# CP1 (Calcium-binding protein CP1), Arabidopsis thaliana

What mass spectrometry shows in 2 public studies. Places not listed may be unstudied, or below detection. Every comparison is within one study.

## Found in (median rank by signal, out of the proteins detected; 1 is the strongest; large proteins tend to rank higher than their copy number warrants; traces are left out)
  whole plant	rank 3100 of 10000 (1 study)

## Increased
  whole seedlings of Arabidopsis thaliana Col-0 grown 3 days in the dark; 8 h white light vs 0 h (etiolated): 3.2x (n=3)
  whole seedlings of Arabidopsis thaliana Col-0 grown 3 days in the dark; 12 h white light vs 0 h (etiolated): 2.5x (n=3)
  whole seedlings of Arabidopsis thaliana Col-0 grown 3 days in the dark; 24 h white light vs 0 h (etiolated): 2.7x (n=3)
  whole seedlings of Arabidopsis thaliana Col-0 grown 3 days in the dark; 48 h white light vs 0 h (etiolated): 3x (n=3); this study has 2 more such comparisons